SETBP1 – SET-binding protein in Homo sapiens [Q9Y6X0]

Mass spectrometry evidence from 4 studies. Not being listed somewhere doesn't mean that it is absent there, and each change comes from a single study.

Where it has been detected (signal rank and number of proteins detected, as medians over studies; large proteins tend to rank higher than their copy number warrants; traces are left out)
* NCI-H929 cells [#5100 of 8500 (1 study)]
* prostate cancer cells [#5700 of 9600 (1 study)]

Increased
* H9 human embryonic stem cells differentiating into induced neurons by NGN2 induction; day 1 vs day 0 of neuronal differentiation: 2.4x (n=2)
* H9 human embryonic stem cells differentiating into induced neurons by NGN2 induction; day 2 vs day 0 of neuronal differentiation: 3.3x (n=2)
* H9 human embryonic stem cells differentiating into induced neurons by NGN2 induction; day 4 vs day 0 of neuronal differentiation: 6.9x (n=2)
* H9 human embryonic stem cells differentiating into induced neurons by NGN2 induction; day 6 vs day 0 of neuronal differentiation: 7.8x (n=2); this study has 3 more such comparisons

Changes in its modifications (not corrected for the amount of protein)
* K1451 acetylation (Q9Y6X0): human JJN3 multiple myeloma cells; KANSL2 knockout vs wild type: 2.1x higher (n=4)
* K1484 acetylation (Q9Y6X0): human JJN3 multiple myeloma cells; KANSL2 knockout vs wild type: 1.4x higher (n=4)
* K536 acetylation (Q9Y6X0): human JJN3 multiple myeloma cells; KANSL2 knockout vs wild type: 1.6x higher (n=4)
* K817 acetylation (Q9Y6X0): human JJN3 multiple myeloma cells; KANSL2 knockout vs wild type: 1.4x higher (n=4)
* S1192 phosphorylation (Q9Y6X0): human DLD-1 cells; 10% serum (10 min) vs untreated: 37x higher (n=4)
* S611 phosphorylation (Q9Y6X0): human cardiac myocytes (HCM) in culture; 10% serum (10 min) vs untreated: 1.6x higher (n=4)
* S611 phosphorylation (Q9Y6X0): human ML-1 cells; 10% serum (10 min) vs untreated: 1.7x higher (n=4)
* T365 phosphorylation (Q9Y6X0): human HaCaT cells; 10% serum (10 min) vs untreated: 2.3x higher (n=4)